== IZUMO1 – Izumo sperm-egg fusion protein 1, Homo sapiens ==

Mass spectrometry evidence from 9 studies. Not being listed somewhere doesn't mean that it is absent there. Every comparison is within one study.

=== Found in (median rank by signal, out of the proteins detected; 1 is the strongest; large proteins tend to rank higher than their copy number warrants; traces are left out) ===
  sperm | #1000 of 4000 (7 studies, 440 to 2800)

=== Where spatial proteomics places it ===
  nucleus (UniProt gives cell membrane and cytoplasmic vesicle) | NCI-H1568 cells, NCI-H1975 cells, NCI-H727 cells

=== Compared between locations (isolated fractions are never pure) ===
  nucleus vs cytosol, resting cells — Homo sapiens CD4+ T cells — 2x lower (n=3)
  membrane/organelle fraction vs cytosol, resting cells — Homo sapiens CD4+ T cells — 2.3x lower (n=3)